== PE 43:1 ==

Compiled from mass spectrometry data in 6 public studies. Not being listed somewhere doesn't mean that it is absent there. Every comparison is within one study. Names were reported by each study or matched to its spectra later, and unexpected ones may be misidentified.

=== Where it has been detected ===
sciatic nerve (Mus musculus) [3 studies]
22Rv1 cells (Homo sapiens) [1 study]
blood plasma (Mus musculus) [1 study]
kidney (Mus musculus) [1 study]
retina (Mus musculus) [1 study]
dorsal root ganglion (Mus musculus) [1 study]
cecum (Mus musculus with Bacteroides thetaiotaomicron) [1 study]
distal colon (Rattus norvegicus) [1 study]